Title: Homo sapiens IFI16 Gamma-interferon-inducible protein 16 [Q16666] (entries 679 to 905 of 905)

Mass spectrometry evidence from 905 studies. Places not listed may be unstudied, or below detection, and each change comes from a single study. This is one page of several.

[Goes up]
- neoplastic parenchyma vs histologically healthy acinar parenchyma — microdissected parenchymal regions of pancreas from pancreatic ductal adenocarcinoma patients — 2.7× (n=9)
- LAMP2A knockdown vs control — patient-derived human glioblastoma stem cells — 2× (n=4)
- YRDC knockdown vs control knockdown, both in high threonine medium — human GSC456 glioblastoma stem cells — 1.6× (n=4)
- filaggrin shRNA knockdown vs scrambled shRNA control — human HaCaT keratinocyte cells transduced with lentiviral shRNA — 2× (n=4)
- USP18 knockout vs wild type, both treated with IFN — human HAP1 cells — 56× (n=3)
- IFNα2a vs untreated, in USP18 knockout — human HAP1 cells — 64× (n=3)
- ATP5F1B knockout vs wild type — human HEK293 cells — 1.5× (n=3)
- hypoxia (1% O2, 1 week) vs normoxia (21% O2) — human HEK293 wild-type cells — 2.1× (n=3)
- HCMV infection (48 h) vs mock, in wild-type cells — human HFF-1 foreskin fibroblasts — 1.7× (n=4)
- HCMV infection (48 h) vs mock, in ZAP knockout cells — human HFF-1 foreskin fibroblasts — 1.9× (n=4)
- heat-inactivated MVA (18 h) vs mock-infected — human HFFF-TERT telomerase-immortalised foreskin fibroblasts — 2.1× (n=2)
- Torin2 (24 h) vs DMSO — human HMC3 microglial cells — 1.7× (n=3)
- interferon gamma vs untreated — cultured human umbilical vein endothelial cells — 1.5× (n=3)
- Ngn2-induced neurons (18 days) vs hiPSCs — human hiPSC-derived Ngn2-induced neurons vs human hiPSCs — 12× (n=2)
- day 1 vs day 0 of neuronal differentiation — H9 human embryonic stem cells differentiating into induced neurons by NGN2 induction — 5× (n=2)
- day 2 vs day 0 of neuronal differentiation — H9 human embryonic stem cells differentiating into induced neurons by NGN2 induction — 2.9× (n=2)
- day 4 vs day 0 of neuronal differentiation — H9 human embryonic stem cells differentiating into induced neurons by NGN2 induction — 2.1× (n=2)
- day 6 vs day 0 of neuronal differentiation — H9 human embryonic stem cells differentiating into induced neurons by NGN2 induction — 1.4× (n=2); this study has 3 more such comparisons
- aneurysm tissue without thrombus vs control aorta — infrarenal abdominal aorta tissue from human adults — 4× (n=5)
- lesional vs non-lesional skin of psoriasis patients — laser-microdissected inner epidermis (excluding stratum corneum) of human skin biopsies — 1.5× (n=8)
- lesional psoriasis skin vs healthy control skin — laser-microdissected inner epidermis (excluding stratum corneum) of human skin biopsies — 2× (n=8)
- passage 0 vs day 17 of differentiation — human induced pluripotent stem cells differentiated into keratinocytes in culture — 2.5× (n=5)
- IFNγ plus LPS vs IL-4 (48 h) — macrophages differentiated from human induced pluripotent stem cells — 1.6× (n=3)
- day 3 of neuronal differentiation vs undifferentiated iPSCs — human KOLF2.1J iPSCs differentiated into neurons in culture — 2.1× (n=5)
- erdafitinib-resistant vs parental — human JMSU1 bladder cancer cells — 3.1× (n=3)
- CDS2 knockout vs control sgRNA — human K562 leukemia cells — 4.3× (n=4)
- hypoxia (1% O2, 48 h) then 5-day normoxic recovery vs normoxia at day 25 — iPSC-derived kidney organoids at day 25 of differentiation — quantified only in d25 post-hypoxia (n=4)
- differentiation day 1 (24 h) vs proliferating myoblasts (day -1) — immortalized human KM155C25 skeletal muscle satellite cells — 1.8× (n=3)
- differentiation day 2 (48 h) vs proliferating myoblasts (day -1) — immortalized human KM155C25 skeletal muscle satellite cells — 1.6× (n=3)
- differentiation day 3 (72 h) vs proliferating myoblasts (day -1) — immortalized human KM155C25 skeletal muscle satellite cells — 1.3× (n=3)
- lymphocyte-rich hepatocellular carcinoma vs adjacent normal tissue — formalin-fixed paraffin-embedded liver tissue from patients with hepatocellular carcinoma — 3.3× (n=13)
- severe alcohol-related hepatitis vs healthy liver — RIPA-soluble protein fraction of human liver tissue — 1.9× (n=11)
- alcohol-related cirrhosis vs healthy liver — RIPA-soluble protein fraction of human liver tissue — 2× (n=11)
- severe alcohol-related hepatitis vs healthy liver — RIPA-insoluble protein fraction of human liver tissue — 1.8× (n=11)
- severe alcohol-related hepatitis vs alcohol-related cirrhosis — RIPA-insoluble protein fraction of human liver tissue — 1.9× (n=11)
- squamous cell carcinoma vs adenocarcinoma — early-stage non-small cell lung cancer tumours — 1.5× (n=32)
- hydroxychloroquine vs water control — human MIA PaCa-2 pancreatic cancer cells — quantified only in HCQ (n=3)
- IFN-γ (24 h) vs no IFN-γ, both with negative control siRNA — human NCI-H1944 lung adenocarcinoma cells — 1.8× (n=3)
- IFN-γ (48 h) vs no IFN-γ, both with negative control siRNA — human NCI-H1944 lung adenocarcinoma cells — 2× (n=3)
- IFN-γ (24 h) vs no IFN-γ, both with PTP4A1 siRNA — human NCI-H1944 lung adenocarcinoma cells — 2× (n=3)
- IFN-γ (48 h) vs no IFN-γ, both with PTP4A1 siRNA — human NCI-H1944 lung adenocarcinoma cells — 2.8× (n=3)
- day 120 vs day 40 in hSYN1::dTomato+ neurons — hSYN1::dTomato-positive cells FACS-sorted from telencephalic organoids grown from human H9 dual reporter stem cells — 2.7× (n=3)
- pancreatic ductal adenocarcinoma vs normal — formalin-fixed paraffin-embedded pancreas tissue from people — 4.6× (n=9)
- compound T (48 h) vs DMSO — human PC3 cells — 2.4× (n=3)
- β-boswellic acid (50 µM, 48 h) vs untreated — human PC-3 prostate cancer cells — 1.6× (n=3)
- signet ring carcinoma cells vs non-cancerous epithelial cells — laser-microdissected cells from formalin-fixed prostate tissue of a patient with signet ring cell carcinoma — 2.9× (n=3)
- doxycycline-induced EWSR1-FLI1 knockdown vs untreated — human RD-ES Ewing sarcoma cells with doxycycline-inducible EWSR1-FLI1 shRNA — 1.5× (n=3)
- 10 µM TBBPA vs DMSO (8 days) — in vitro differentiated human SGBS adipocytes — 3.1× (n=4)
- 10 µM TCBPA vs DMSO (8 days) — in vitro differentiated human SGBS adipocytes — 1.8× (n=4)
- differentiation for 10 days vs undifferentiated, wild type — human SH-SY5Y neuroblastoma cells — 2.1× (n=3)
- lesional vs normally looking skin of psoriasis patients — skin biopsies of human volunteers and psoriasis patients — 2.6× (n=5)
- 500 nM decitabine vs untreated — human SKOV3-IP1 ovarian cancer cells — 2.6× (n=3)
- day 60 vs day 40 — intact dorsal forebrain-enriched telencephalic organoids grown from human H9 embryonic stem cells — 1.8× (n=3)
- semantic dementia vs non-demented controls — laser-microdissected grey matter of temporal cortex from human post-mortem brain — 1.5× (n=22)
- Semliki Forest virus infection vs mock — human THP-1 cells — 3.5× (n=4)
- interferon alpha (10 ng/mL, 16 h) vs untreated — human THP-1 monocytic cells — 2.9× (n=3)
- LPS (100 ng/ml, 8 h) vs unstimulated — PMA-differentiated human THP-1 cells expressing dCas9-KRAB (CRISPRi) — 1.7× (n=6)
- 40 nM bis-HTE-dd-cGAMP for 18 h vs untreated — human THP-1 monocytic cells — 5.5× (n=4)
- heat-inactivated MVA (12 h) vs mock-infected (12 h) — PMA-differentiated human THP-1 macrophages — 2.2× (n=2)
- M1 polarisation (IFN-γ and LPS) vs unpolarised M0 — serum-free conditioned medium from PMA-differentiated human THP-1 macrophages — 2.1× (n=3)
- LPS + IFNγ (48 h) vs PBS control — PMA-differentiated human THP-1 macrophages — 3× (n=4)
- PMA-differentiated M0 macrophages vs undifferentiated THP-1 monocytes — PMA-differentiated human THP-1 macrophages vs human THP-1 cells — 3.9× (n=3)
- M1-like polarization (IFN-gamma + LPS) vs M0 macrophages — PMA-differentiated human THP-1 macrophages — 2.8× (n=3)
- tRNALeu(TAA) transfection vs no tRNA, both with 100 nM camptothecin — human TOV-112D ovarian cancer cells treated with transfection reagent — 3.2× (n=3)
- squamous cell carcinoma vs basal cell carcinoma — tumour interstitial fluid from human skin tumour biopsies — 1.8× (n=7)
- prostratin vs untreated — human U1 promonocytic cells latently infected with HIV-1 — 1.9× (n=3)
- DON vs untreated — human U1 promonocytic cells latently infected with HIV-1 — 1.9× (n=3)
- DON plus prostratin vs untreated — human U1 promonocytic cells latently infected with HIV-1 — 2.1× (n=3)
- IFN-γ (24 h) vs untreated control at 24 h — human U-2 OS osteosarcoma cells — 1.5× (n=3)
- TNF plus Smac mimetic plus IDN-6556 (3 h) vs untreated — culture supernatant of human U937 cells — 2× (n=4)
- DON vs untreated — human U937 promonocytic cells — 1.7× (n=3)
- DON plus prostratin vs untreated — human U937 promonocytic cells — 1.6× (n=3)

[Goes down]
- 22Rv1 prostate cancer cells vs benign RWPE-1 cells, both in MEM — human 22Rv1 prostate cancer cells vs human RWPE-1 benign prostate epithelial cells — quantified only in RWPE-1 MEM (n=3)
- thalidomide-degrader-resistant vs parental — human A1847 ovarian cancer cells — 3.1× (n=4)
- EBV infection (14 days) vs uninfected — primary B cells isolated from human peripheral blood and cultured — 1.3× (n=3)
- EBV infection (28 days) vs uninfected — primary B cells isolated from human peripheral blood and cultured — 1.6× (n=3)
- adipogenic differentiation (14 days) vs undifferentiated — human bone marrow-derived mesenchymal stromal cells expanded in culture — 3× (n=5)
- CD44 siRNA knockdown vs control — human BT-20 breast cancer cells — 1.4× (n=3)
- BT-549 triple-negative breast cancer cells vs non-tumorigenic MCF-10A cells — human BT-549 breast cancer cells vs human MCF-10A breast epithelial cells — 5.7× (n=9)
- 96 h after BCR stimulation vs before stimulation — primary chronic lymphocytic leukemia B cells from peripheral blood of patients, cultured ex vivo — 1.9× (n=6)
- 14 days of differentiation (PBS) vs undifferentiated — human neural stem cells differentiated in culture for 14 days vs human neural stem cells in culture — 2.5× (n=3)
- rosiglitazone vs solvent control — adipocytes differentiated in culture from stromal vascular fraction cells of human subcutaneous adipose tissue — 2.4× (n=7)
- doxycycline-induced EWSR1-FLI1 knockdown vs untreated — human EW-7 Ewing sarcoma cells with doxycycline-inducible EWSR1-FLI1 shRNA — 2.3× (n=3)
- hydrocortisone (2.75 µM, 48 h) vs vehicle — human H1944 lung adenocarcinoma cells grown after hormone deprivation — 2× (n=3)
- gefitinib-resistant HCC827/GR vs parental HCC827 — human HCC827 lung adenocarcinoma cells — 1.6× (n=3)
- 14 days on 2D polystyrene vs day 0 — CD34-positive hematopoietic stem cells from mobilized peripheral blood of healthy donors, expanded in vitro — 1.9× (n=4)
- ionizing radiation-induced senescence vs proliferating cells — human hTERT RPE-1 retinal pigment epithelial cells — 1.7× (n=4)
- iPSC 201B7 vs parental dermal fibroblasts — human induced pluripotent stem cells 201B7 vs human dermal fibroblasts HDF1388 in culture — quantified only in Fibroblasts (n=3)
- pro-fibrotic conditions (no bFGF, higher seeding density) vs control (bFGF) — decellularized extracellular matrix deposited by iPSC-derived cardiac fibroblasts — 2× (n=3)
- day 60 vs day 5 of maturation, wild type — human iPSC-derived cardiomyocytes — 9.2× (n=3)
- chronic BRAF-inhibitor resistant vs parental, both DMSO-treated — human K029A melanoma cells — 3.2× (n=3)
- hepatocellular carcinoma vs intrahepatic cholangiocarcinoma on normal liver — fresh-frozen tumour tissue from patients with liver or bile duct cancers — 5× (n=6)
- LNCaP prostate cancer cells vs benign RWPE-1 cells, both in MEM — human LNCaP prostate cancer cells vs human RWPE-1 benign prostate epithelial cells — quantified only in RWPE-1 MEM (n=3)
- lung adenocarcinoma vs squamous cell carcinoma — formalin-fixed paraffin-embedded non-small cell lung cancer tissue — 1.5× (n=14)
- transformed M1B26 cells vs MCF10A cells — FACS-sorted green-labelled human M1B26 cells (transformed MCF10A derivative) vs FACS-sorted red-labelled human MCF10A breast epithelial cells — 1.7× (n=5)
- M2 macrophages vs monocytes — monocyte-derived myeloid cells from healthy human blood donors vs monocytes from healthy human blood donors — 2.6× (n=3)
- TGF-β1 (10 days) vs untreated — human MCF10A cells — 1.4× (n=2)
- palbociclib (7 days) vs DMSO, in serum-containing medium — human MDA-MB-231 breast cancer cells — 1.5× (n=2)
- palbociclib (7 days) vs DMSO, serum-free medium for the last 24 h — human MDA-MB-231 breast cancer cells — 1.6× (n=3)
- actinomycin D (18 h) vs untreated — human MDA-MB-231 breast cancer cells — 1.7× (n=5)
- MDA-MB-231 triple-negative breast cancer cells vs non-tumorigenic MCF-10A cells — human MDA-MB-231 breast cancer cells vs human MCF-10A breast epithelial cells — 1.6× (n=9)
- interleukin-4 (M2a polarisation) vs M-CSF-only control — surface proteins of human monocyte-derived macrophages differentiated in culture from CD14+ blood monocytes — 2.1× (n=2)
- IGF1 supplementation vs none, day 3 of differentiation — primary human myotubes differentiated in culture from skeletal muscle myoblasts in serum-free medium — 1.5× (n=4)
- IGF1 supplementation vs none, day 5 of differentiation — primary human myotubes differentiated in culture from skeletal muscle myoblasts in serum-free medium — 1.8× (n=4)
- IGF1 supplementation vs none, day 7 of differentiation — primary human myotubes differentiated in culture from skeletal muscle myoblasts in serum-free medium — 1.5× (n=4)
- IGF1 supplementation vs none, day 9 of differentiation — primary human myotubes differentiated in culture from skeletal muscle myoblasts in serum-free medium — 1.6× (n=4); this study has 2 more such comparisons
- PC3 prostate cancer cells vs benign RWPE-1 cells, both in MEM — human PC3 prostate cancer cells vs human RWPE-1 benign prostate epithelial cells — 4.1× (n=3)
- day 18 vs day 0 of neuronal induction, 2D culture — human ReNcell neural stem cells differentiated into neurons — 1.4× (n=2)
- vemurafenib-resistant vs vemurafenib-sensitive parental cells — human RKO colon carcinoma cells — 2.3× (n=7)
- rosiglitazone vs DMSO (8 days) — in vitro differentiated human SGBS adipocytes — 2× (n=3)
- 10 µM TBBPS vs DMSO (8 days) — in vitro differentiated human SGBS adipocytes — 1.7× (n=4)
- 10 µM TCBPS vs DMSO (8 days) — in vitro differentiated human SGBS adipocytes — 1.6× (n=4)
- VZV infection (48 h) vs uninfected — human SK-N-BE2 neuroblastoma cells — 6.6× (n=12)
- VZV infection (22 h) vs uninfected — human SK-N-BE2 neuroblastoma cells — 3× (n=4)
- VZV infection (30 h) vs uninfected — human SK-N-BE2 neuroblastoma cells — 3× (n=4)
- chronic vs acute stimulation at day 8 — in vitro stimulated primary human T cells — 1.8× (n=3)
- U266 EVs vs MM.1s EVs — extracellular vesicles from human U266 multiple myeloma cells vs extracellular vesicles from human MM.1s multiple myeloma cells — 15× (n=3)
- RAD23B siRNA vs non-targeting control siRNA, in etoposide-induced senescent cells — human WI-38 fibroblasts made senescent by etoposide treatment — 1.4× (n=4)
- aging vs control — human WI-38 fibroblast cells — 1.5×

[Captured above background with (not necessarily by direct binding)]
- FLAG-AK2 pull-down vs empty vector pull-down, both SDA crosslinked in cells — anti-FLAG pull-downs from human 293 cells transfected with FLAG-AK2 vs anti-FLAG pull-downs from human 293 cells transfected with empty vector — quantified only in AK2 SDA (n=3)
- BRD9-TurboID vs mCherry-TurboID control — streptavidin pull-downs of biotinylated proteins from human A549 cells expressing BRD9-TurboID vs streptavidin pull-downs of biotinylated proteins from human A549 cells expressing mCherry-TurboID — 5.4× (n=3)
- TCL1A antibody pull-down vs IgG isotype control — immunoprecipitates from human chronic lymphocytic leukemia cells vs immunoprecipitates from human B-cell lysates — 2.6× (n=3)
- N-terminally tagged ULK1 proximity labeling vs HA-miniTURBO-GFP — miniTURBO proximity-labeling pull-downs from human cells stably expressing HA-miniTURBO constructs — 3.1× (n=3)
- C-terminally tagged ATG13 proximity labeling vs HA-miniTURBO-GFP — miniTURBO proximity-labeling pull-downs from human cells stably expressing HA-miniTURBO constructs — 2.6× (n=3)
- LNA phosphorothioate SSO pull-down vs beads alone — streptavidin bead pull-downs from lysates of differentiated human KM571 muscle cells — quantified only in LNA SSO (n=3)
- TurboID-PARP7 pull-down vs parental cells without TurboID — streptavidin pull-downs of biotinylated proteins from human HAP1 cells — 830× (n=3)
- TurboID-PIM1 pull-down vs TurboID alone — streptavidin pull-downs from PIM1-knockout human HBL1 DLBCL cells — 2.1× (n=4)
- ARID1A antibody pull-down vs IgG control — anti-ARID1A co-immunoprecipitations from human HBLAK urothelial cells — 6.4× (n=3)
- EVI1 pull-down vs IgG control — anti-EVI1 RIME pull-downs from human HNT34 cells — quantified only in EVI1 pull-down (n=2)
- anti-MPO pull-down after 1 ug/ml MPO for 8 h vs anti-MPO pull-down from untreated cells — anti-MPO immunoprecipitates from nuclei of human umbilical vein endothelial cells (HUVEC) — quantified only in MPO 8 h (n=3)
- CCDC88A-ALK pull-down vs empty vector pull-down — affinity purifications from immortalized normal human astrocytes — 2.9× (n=3)
- SOX11 antibody pull-down vs IgG control — anti-SOX11 or IgG co-immunoprecipitations from formaldehyde-crosslinked human JeKo-1 mantle cell lymphoma cells — 2.3× (n=3)
- MYB ChIP vs IgG ChIP, both DMSO-treated — ChIP pull-downs of crosslinked chromatin from human Jurkat cells — 2× (n=4)
- Kv1.3-TurboID fusion pull-down vs non-TurboID control pull-down — streptavidin pull-downs of biotinylated proteins from human Jurkat T cells — 80× (n=3)
- 3D spheroids (tumor-initiating cell enriched) vs 2D culture — human L3.6sl pancreatic cancer cells — 1.6× (n=2)
- GFP-PRICKLE1 pull-down vs GFP alone — anti-GFP pull-downs from human MDA-MB-231 breast cancer cells stably expressing GFP or GFP-PRICKLE1 — 2.6× (n=2)
- SpCas9-Flag pull-down vs empty-vector control pull-down — anti-FLAG pull-downs from human MDA-MB-231 cells — 4.2× (n=3)
- TYK2-TurboID vs TurboID-GFP-NES, no IFN-α2 — streptavidin pull-downs of biotinylated proteins from human MRC-5/hTERT lung fibroblasts expressing TurboID fusions — 2.5× (n=3)
- TYK2-TurboID vs TurboID-GFP-NES, both with IFN-α2 for 20 min — streptavidin pull-downs of biotinylated proteins from human MRC-5/hTERT lung fibroblasts expressing TurboID fusions — 2.7× (n=3)
- TYK2-TurboID vs TurboID-GFP-NES, both with IFN-α2 for 120 min — streptavidin pull-downs of biotinylated proteins from human MRC-5/hTERT lung fibroblasts expressing TurboID fusions — 2.6× (n=3)
- TMEM9B-AS1 RNA pull-down vs negative control RNA pull-down — RNA pull-downs from differentiated primary human skeletal muscle myotubes — 6.4× (n=3)
- BirA*-KRasG12V pull-down vs BirA* alone, cells on plastic dishes — streptavidin pull-downs from a human pancreatic cell line (KP4, Suit-2 or h6c7) expressing BirA* constructs — 13× (n=3)
- 3D spheres enriched for cancer stem cells vs adherent 2D culture — primary high-grade serous ovarian cancer cells derived from patient ascites and cultured ex vivo — 1.9× (n=10)
- HILPDA-TurboID pull-down vs NES-TurboID pull-down — streptavidin pull-downs from human RCC4 clear cell renal carcinoma cells expressing TurboID fusions — 2.2× (n=2)
- miniTurbo-mCherry-p62 proximity labelling vs mCherry-p62 without miniTurbo — streptavidin pull-downs of biotinylated proteins from human RPE1 cells stably expressing mCherry-p62 — 2.7× (n=4)
- OB-b3 probe vs parent compound OB-b alone — streptavidin-type (NeutrAvidin) enrichment of probe-labelled proteins from human SJSA-1 cells — quantified only in probe (n=4)
- poly(I:C) vs poly(C) — nucleic acid affinity pull-downs from lysates of human THP-1 cells — 31× (n=4)
- RNF4-TULIP2 pull-down vs RNF4-TULIP2-ΔGG pull-down — Ni-NTA pull-downs of RNF4-TULIP2 constructs from human U2OS cells — quantified only in RNF4-TULIP2 (n=2)
- GFP-FAM111A wild type with doxycycline vs no doxycycline — GFP-Trap pull-downs from human U2OS cells with doxycycline-inducible GFP-FAM111 constructs — 6.9× (n=3)
- TurboID-PML wild type vs TurboID alone — streptavidin pull-downs from human U2OS cell lines stably expressing TurboID constructs — 3.5× (n=3)
- TurboID-PML 3MAS mutant vs TurboID alone — streptavidin pull-downs from human U2OS cell lines stably expressing TurboID constructs — 4.6× (n=3)
- TurboID-PML wild type vs TurboID alone, both with arsenic trioxide — streptavidin pull-downs from human U2OS cell lines stably expressing TurboID constructs — 6× (n=3)
- EdU-labelled nascent chromatin capture vs no-EdU control — EdU-labelled nascent chromatin captured by iPOC from human U2OS cells — 3× (n=6)
- GFP-TPX2 pull-down vs GFP alone — anti-GFP pull-downs from human U2OS cells — quantified only in GFP-TPX2 (n=3)
- MX2-TurboID fusion vs TurboID released from MX2 (T2A control), no interferon — streptavidin pull-downs of biotinylated proteins from human U87-MG cells expressing doxycycline-induced MX2 constructs with TurboID — 2.3× (n=4)
- MX2-TurboID fusion vs TurboID released from MX2 (T2A control), both infected with HSV-1 — streptavidin pull-downs of biotinylated proteins from human U87-MG cells expressing doxycycline-induced MX2 constructs with TurboID — 2.2× (n=4)
- H3K9me3-targeted ProtA-Turbo vs IgG-targeted control — streptavidin pull-downs after antibody-targeted ProtA-Turbo biotinylation in human U937 cells — 3.3× (n=3)
- EVI1 pull-down vs IgG control — anti-EVI1 RIME pull-downs from human UCSD/AML1 cells — quantified only in EVI1 pull-down (n=2)
- ARID1A antibody pull-down vs IgG control — anti-ARID1A co-immunoprecipitations from human UROtsa urothelial cells — 22× (n=3)

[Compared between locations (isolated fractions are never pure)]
- embryonal carcinoma cells vs foreskin fibroblasts — Homo sapiens — 2.2× lower (n=3)
- primary adipocytes vs stromal vascular fraction — Homo sapiens — 10× lower (n=7)
- blood outgrowth endothelial cells vs umbilical vein endothelial cells, both untreated — Homo sapiens — 1.7× lower (n=3)
- nucleus vs cytosol, resting cells — Homo sapiens CD4+ T cells — 3.3× higher (n=3)
- CD8+ T cells vs B cells — Homo sapiens — 2.1× lower (n=4)
- cultured fibroblasts vs cultured keratinocytes — Homo sapiens — 2.7× lower (n=5)
- embryonic stem cells vs foreskin fibroblasts — Homo sapiens — 52× lower (n=3)
- FOXJ1-positive vs FOXJ1-negative epithelium — laser-microdissected epithelial cells from human fallopian tube lesions and high-grade serous carcinoma — 2.5× lower (n=25)
- fibroblastic foci vs IPF alveoli — laser-capture microdissected formalin-fixed lung tissue from humans — 2.8× higher (n=12)
- fibroblasts vs iPSCs — Homo sapiens — 18× higher (n=3)
- foreskin fibroblasts vs H9 embryonic stem cells — Homo sapiens — 4.9× higher (n=3)
- foreskin fibroblasts vs HS980 embryonic stem cells — Homo sapiens — 3.4× higher (n=3)
- nuclear vs cytoplasmic fraction, mock-infected — Homo sapiens foreskin fibroblasts — 1.7× lower (n=3)
- HBMEC/ciB vs hCMEC/D3 plasma membrane — Homo sapiens plasma membrane — 1.6× higher (n=3)
- hepatic stellate cells vs hepatocytes — Homo sapiens — quantified only in Stellate cells (n=3)
- HepG2 cells vs PH5CH hepatocytes — Homo sapiens — 51× lower (n=3)
- HLE cells vs PH5CH hepatocytes — Homo sapiens — 1.6× higher (n=3)
- KURAMOCHI vs OVSAHO cells — Homo sapiens — 2.1× higher (n=6)
- KURAMOCHI vs NIHOVCAR3 cells — Homo sapiens — 1.8× lower (n=6)
- MoVes vs small EVs — extracellular vesicles from human MDA-MB-231 breast cancer cells — 2.9× lower (n=3)
- hSYN1::dTomato+ neurons vs SOX2::EGFP+ progenitors at day 90 — Homo sapiens — 2.3× lower (n=3)
- hSYN1::dTomato+ neurons vs SOX2::EGFP+ progenitors at day 120 — Homo sapiens — 2.3× lower (n=3)
- RKO cells vs iPSCs — Homo sapiens — 8.8× higher (n=3)
- SCC-25 cells vs HSC-6 cells — Homo sapiens — 4.7× higher (n=3)
- whole adipose tissue vs stromal vascular fraction — Homo sapiens — 2.5× lower (n=7)

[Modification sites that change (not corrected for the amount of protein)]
- K190 acetylation (Q16666): KANSL2 knockout vs wild type — human JJN3 multiple myeloma cells — 1.6× lower (n=4)
- K400 acetylation (Q16666): KANSL2 knockout vs wild type — human JJN3 multiple myeloma cells — 1.6× lower (n=4)
- S106 phosphorylation (Q16666): hypoxia and glucose deprivation vs normoxia and glucose-replete — human 5637 bladder cancer cells — 2.5× lower (n=3)
- S106 phosphorylation (Q16666): monkeypox virus infection (24 h) vs mock — human foreskin fibroblast HFF-1 cells — 1.7× higher (n=5)
- S106 phosphorylation (Q16666): calcium ionophore-derived EVs (30 min) vs PBS — human HMEC-1 microvascular endothelial cells — 1.6× higher (n=3)
- S106 phosphorylation (Q16666): cisplatin for 24 h vs untreated, V5 control cells — human OVCAR5 ovarian cancer cells — 1.8× lower (n=4)
- S106 phosphorylation (Q16666): DYRK1B-SFB overexpression (doxycycline, 36 h) vs DYRK1B control line — human RPE1 epithelial cells — 1.8× higher (n=2)
- S106 phosphorylation (Q16666): DYRK1A(WT)-SFB overexpression vs parental — human RPE-1 retinal pigment epithelial cells — 1.7× higher (n=4)
- S106 phosphorylation (Q16666): 2 µM rosiglitazone vs solvent control — differentiated human SGBS adipocytes at day 12 — 3.8× lower (n=4)
- S153 phosphorylation (Q16666): osimertinib-resistant AZR3 vs sensitive parental, both treated with 50 nM osimertinib for 1 h — human H1975 lung adenocarcinoma cells — 2.4× lower (n=3)
- S153 phosphorylation (Q16666): osimertinib-resistant AZR4 vs sensitive parental, both treated with 50 nM osimertinib for 1 h — human H1975 lung adenocarcinoma cells — 1.7× lower (n=3)
- S153 phosphorylation (Q16666): activation for 15 min vs unstimulated — human Jurkat T cells — 8.8× higher (n=3)
- S153 phosphorylation (Q16666): activation for 6 h vs unstimulated — human Jurkat T cells — 10× higher (n=3)
- S153 phosphorylation (Q16666): activation for 18 h vs unstimulated — human Jurkat T cells — 8× higher (n=3)
- S153 phosphorylation (Q16666): brigatinib (2.5 µM, 24 h) vs untreated — human OVCAR-8 ovarian cancer cells — 1.4× higher (n=3)
- S153 phosphorylation (Q16666): DYRK1A(WT)-SFB overexpression vs parental — human RPE-1 retinal pigment epithelial cells — 1.3× higher (n=4)
- S153 phosphorylation (Q16666): kinase-dead DYRK1A(K188R)-SFB vs wild-type DYRK1A-SFB overexpression — human RPE-1 retinal pigment epithelial cells — 1.4× lower (n=4)
- S153 phosphorylation (Q16666): 2 µM rosiglitazone vs solvent control — differentiated human SGBS adipocytes at day 12 — 3.7× lower (n=4)
- S153 phosphorylation (Q16666): differentiated adipocytes (solvent) vs preadipocytes — differentiated human SGBS adipocytes at day 12 vs human SGBS preadipocytes — 2.2× higher (n=4)
- S153 phosphorylation (Q16666): 10 µM ALGERNON (72 h) vs untreated — human U251 glioblastoma cells — 2.6× lower (n=4)
- S153 phosphorylation (Q16666): longdaysin (10 µM, 48 h) vs DMSO — human U2OS cells — 1.7× higher (n=3)
- S166 phosphorylation (Q16666): 10% serum (10 min) vs untreated — human ML-1 cells — 41× lower (n=4)
- S166 and/or S168 phosphorylation (Q16666): SCF (8 min) vs untreated — human skin-derived mast cells cultured from skin — 2.5× lower (n=3)
- S166 and/or S168 phosphorylation (Q16666): SCF (8 min) vs untreated — human skin-derived mast cells cultured from foreskin tissue — 2.5× lower (n=3)
- S168 phosphorylation (Q16666): 10% serum (10 min) vs untreated — human ML-1 cells — 27× lower (n=4)
- S445 phosphorylation (Q16666): 30 min anti-IgM stimulation vs unstimulated, both with DMSO solvent — human BL-2 Burkitt lymphoma cells — 2.6× lower (n=2)
- S575 phosphorylation (Q16666): activation for 18 h vs unstimulated — human Jurkat T cells — 1.6× lower (n=3)
- S670 phosphorylation (Q16666): USP7 inhibitor (2 h) vs untreated — human retinal pigment epithelial cells — 2.3× higher (n=3)
- S670 phosphorylation (Q16666): USP7 inhibitor (4 h) vs untreated — human retinal pigment epithelial cells — 4× higher (n=2)
- S670 phosphorylation (Q16666): okadaic acid vs untreated — human retinal pigment epithelial cells — 1.4× higher (n=3)
- S780 phosphorylation (Q16666): MRTX1257 (24 h) vs DMSO — human NCI-H358 lung cancer cells — 1.5× higher (n=4)
- T105 phosphorylation (Q16666): 2 µM rosiglitazone vs solvent control — differentiated human SGBS adipocytes at day 12 — 3.4× lower (n=4)
- T123 phosphorylation (Q16666): 30 min anti-IgM stimulation vs unstimulated, both with DMSO solvent — human BL-2 Burkitt lymphoma cells — 5.2× lower (n=2)
- T149 phosphorylation (Q16666): RICTOR shRNA vs scrambled shRNA, both after ionizing irradiation — human ACHN kidney cancer cells with RICTOR shRNA vs human ACHN kidney cancer cells with scrambled shRNA — 5.1× higher (n=4)
- T149 phosphorylation (Q16666): 30 min anti-IgM stimulation vs unstimulated, both with DMSO solvent — human BL-2 Burkitt lymphoma cells — 1.4× lower (n=2)
- T428 phosphorylation (Q16666): 10% serum (10 min) vs untreated — human ML-1 cells — 18× higher (n=4)
- T434 phosphorylation (Q16666): 10% serum (10 min) vs untreated — human HaCaT cells — 98× higher (n=4)
- T435 phosphorylation (Q16666): 30 min anti-IgM stimulation vs unstimulated, both with DMSO solvent — human BL-2 Burkitt lymphoma cells — 1.6× lower (n=2)
- T435 phosphorylation (Q16666): 10% serum (10 min) vs untreated — human cardiac myocytes (HCM) in culture — 37× higher (n=4)
- T435 phosphorylation (Q16666): 10% serum (10 min) vs untreated — human ML-1 cells — 6.4× higher (n=4)
- T448 phosphorylation (Q16666): USP7 inhibitor (4 h) vs untreated — human retinal pigment epithelial cells — 1.4× higher (n=2)
- T448 phosphorylation (Q16666): okadaic acid vs untreated — human retinal pigment epithelial cells — 5.1× higher (n=3)
- T540 phosphorylation (Q16666): 10% serum (10 min) vs untreated — human cardiac myocytes (HCM) in culture — 37× higher (n=4)